== Proteins of laser-captured interfascicular matrix from human Achilles tendon, middle-aged donors ==

The interfascicular matrix is the looser, more cellular tissue that binds the collagen fascicles of a tendon and allows them to slide against one another; in energy-storing tendons it is thought to be specialised for elasticity and fatigue resistance. This region was laser-microdissected from longitudinal sections of Achilles tendons from donors aged 31 to 58 and analysed by label-free LC-MS/MS.

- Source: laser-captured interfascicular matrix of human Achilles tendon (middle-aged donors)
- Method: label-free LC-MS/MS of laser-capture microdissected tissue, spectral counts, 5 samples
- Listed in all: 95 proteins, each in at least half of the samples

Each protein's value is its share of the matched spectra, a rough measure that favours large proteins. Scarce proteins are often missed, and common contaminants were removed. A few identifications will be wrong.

rank,gene,accession,name,abundance (%),found_in
1,COL6A3,P12111,Collagen alpha-3(VI) chain,11,5/5
2,FBN1,P35555,Fibrillin-1,5.8,5/5
3,VIM,P08670,Vimentin,5.4,5/5
4,ALB,P02768,Albumin,4.9,5/5
5,COL1A1,P02452,Collagen alpha-1(I) chain,4.4,5/5
6,LMNA,P02545,Prelamin-A/C,3.7,5/5
7,COL1A2,P08123,Collagen alpha-2(I) chain,3.1,5/5
8,COL6A2,P12110,Collagen alpha-2(VI) chain,2.9,5/5
9,COMP,P49747,Cartilage oligomeric matrix protein,2.8,5/5
10,COL6A1,P12109,Collagen alpha-1(VI) chain,2.7,5/5
11,FN1,P02751,Fibronectin,2.6,5/5
12,DCN,P07585,Decorin,2.4,5/5
13,ACTB,P60709,"Actin, cytoplasmic 1",2.4,5/5
14,HSPG2,P98160,Basement membrane-specific heparan sulfate proteoglycan core protein,2.3,5/5
15,ANXA2,P07355,Annexin A2,2.1,5/5
16,FLNA,P21333,Filamin-A,1.7,4/5
17,COL3A1,P02461,Collagen alpha-1(III) chain,1.6,5/5
18,CILP,O75339,Cartilage intermediate layer protein 1,1.4,5/5
19,TF,P02787,Serotransferrin,1.2,5/5
20,GSN,P06396,Gelsolin,1.1,5/5
21,PRELP,P51888,Prolargin,1.1,5/5
22,LUM,P51884,Lumican,1,5/5
23,MYH9,P35579,Myosin-9,1,4/5
24,MYOC,Q99972,Myocilin,0.98,5/5
25,ANXA1,P04083,Annexin A1,0.91,5/5
26,IGHG2,P01859,Immunoglobulin heavy constant gamma 2,0.85,5/5
27,LAMB2,P55268,Laminin subunit beta-2,0.84,4/5
28,MYH11,P35749,Myosin-11,0.83,3/5
29,IGHA1,P01876,Immunoglobulin heavy constant alpha 1,0.79,4/5
30,COL12A1,Q99715,Collagen alpha-1(XII) chain,0.79,4/5
31,MMP3,P08254,Stromelysin-1,0.71,4/5
32,CLU,P10909,Clusterin,0.71,5/5
33,BGN,P21810,Biglycan,0.69,5/5
34,FMOD,Q06828,Fibromodulin,0.65,4/5
35,APCS,P02743,Serum amyloid P-component,0.64,5/5
36,LAMA5,O15230,Laminin subunit alpha-5,0.62,4/5
37,H4C1,P62805,Histone H4,0.57,5/5
38,TUBB,P07437,Tubulin beta chain,0.56,5/5
39,THBS4,P35443,Thrombospondin-4,0.55,5/5
40,COL4A2,P08572,Collagen alpha-2(IV) chain,0.54,4/5
41,AHNAK,Q09666,Neuroblast differentiation-associated protein AHNAK,0.52,3/5
42,HSPA1A,P0DMV8,Heat shock 70 kDa protein 1A,0.48,5/5
43,ANXA5,P08758,Annexin A5,0.47,4/5
44,ACTA2,P62736,"Actin, aortic smooth muscle",0.43,4/5
45,TPM4,P67936,Tropomyosin alpha-4 chain,0.43,4/5
46,H3-3A,P84243,Histone H3.3,0.43,5/5
47,C9,P02748,Complement component C9,0.42,5/5
48,SERPINA1,P01009,Alpha-1-antitrypsin,0.41,4/5
49,P0DOX7,P0DOX7,Immunoglobulin kappa light chain,0.4,4/5
50,LAMC1,P11047,Laminin subunit gamma-1,0.39,4/5
51,HBA1,P69905,Hemoglobin subunit alpha,0.38,4/5
52,OGN,P20774,Mimecan,0.38,5/5
53,H2BC5,P58876,Histone H2B type 1-D,0.37,5/5
54,TGFBI,Q15582,Transforming growth factor-beta-induced protein ig-h3,0.37,4/5
55,FGB,P02675,Fibrinogen beta chain,0.36,4/5
56,VCAN,P13611,Versican core protein,0.36,3/5
57,COL4A1,P02462,Collagen alpha-1(IV) chain,0.36,4/5
58,HBB,P68871,Hemoglobin subunit beta,0.35,5/5
59,COL5A3,P25940,Collagen alpha-3(V) chain,0.35,5/5
60,MYL6,P60660,Myosin light polypeptide 6,0.34,4/5
61,PRDX1,Q06830,Peroxiredoxin-1,0.34,4/5
62,VTN,P04004,Vitronectin,0.34,5/5
63,PLA2G2A,P14555,"Phospholipase A2, membrane associated",0.33,4/5
64,HP,P00738,Haptoglobin,0.33,4/5
65,CAV1,Q03135,Caveolin-1,0.33,5/5
66,S100A6,P06703,Protein S100-A6,0.31,4/5
67,AMBP,P02760,Protein AMBP,0.31,5/5
68,P0DOX5,P0DOX5,Immunoglobulin gamma-1 heavy chain,0.3,5/5
69,FGG,P02679,Fibrinogen gamma chain,0.29,3/5
70,ALDOA,P04075,Fructose-bisphosphate aldolase A,0.28,4/5
71,ASPN,Q9BXN1,Asporin,0.28,5/5
72,SERPINA3,P01011,Alpha-1-antichymotrypsin,0.26,3/5
73,TUBA1A,Q71U36,Tubulin alpha-1A chain,0.26,4/5
74,P0DOX8,P0DOX8,Immunoglobulin lambda-1 light chain,0.26,3/5
75,NID1,P14543,Nidogen-1,0.25,3/5
76,H2AC4/H2AC1,P04908,Histone H2A type 1-B/E,0.23,5/5
77,HSPB1,P04792,Heat shock protein beta-1,0.23,3/5
78,TAGLN,Q01995,Transgelin,0.2,3/5
79,LDHA,P00338,L-lactate dehydrogenase A chain,0.2,3/5
80,S100A4,P26447,Protein S100-A4,0.19,4/5
81,DSTN,P60981,Destrin,0.19,4/5
82,FBLN1,P23142,Fibulin-1,0.18,3/5
83,FHL1,Q13642,Four and a half LIM domains protein 1,0.18,3/5
84,SOD2,P04179,"Superoxide dismutase [Mn], mitochondrial",0.16,3/5
85,PRG4,Q92954,Proteoglycan 4,0.16,3/5
86,TNXB,P22105,Tenascin-X,0.16,3/5
87,AOC3,Q16853,Amine oxidase [copper-containing] 3,0.15,3/5
88,CILP2,Q8IUL8,Cartilage intermediate layer protein 2,0.14,3/5
89,EHD2,Q9NZN4,EH domain-containing protein 2,0.14,3/5
90,LGALS1,P09382,Galectin-1,0.12,3/5
91,MYL12A,P19105,Myosin regulatory light chain 12A,0.12,3/5
92,YWHAB,P31946,14-3-3 protein beta/alpha,0.12,3/5
93,TNC,P24821,Tenascin,0.11,3/5
94,TINAGL1,Q9GZM7,Tubulointerstitial nephritis antigen-like,0.081,3/5
95,ENO3,P13929,Beta-enolase,0.081,3/5

Alongside collagen VI and fibrillin-1, cell-associated proteins such as vimentin, lamin A/C, actin, filamin-A and annexins rank highly, consistent with the greater cell content of this region. Basement membrane components (perlecan, laminins, collagen IV) and smooth muscle myosin and actin point to blood vessels, which run in the interfascicular matrix.